# Importin subunit alpha (Kpna2) in Cricetulus griseus [G3HCT1]

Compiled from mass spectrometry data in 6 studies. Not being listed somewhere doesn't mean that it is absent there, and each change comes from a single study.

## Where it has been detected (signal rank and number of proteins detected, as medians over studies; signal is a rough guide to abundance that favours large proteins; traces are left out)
* CHO-K1 cells	no. 260 of 3000 (5 studies, 200 to 710)
* CHO-K1GS cells	no. 600 of 4700 (1 study)
* CHO cells	no. 470 of 1100 (1 study)

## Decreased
* CHO DP-12 cells in fed-batch suspension culture, day 8 | concentrated feed (hyperosmolality) vs control medium addition, day 8 | 1.9x (n=4)
* CHO-K1 cells from 2 L bioreactor fed-batch cultivations | day 7 vs day 3 of fed-batch cultivation | 2.8x (n=3)
* non-antibody-producing CHO-K1GS cells grown in shake-flask culture | stationary phase (168 h) vs exponential growth phase (96 h) | 3.5x (n=4)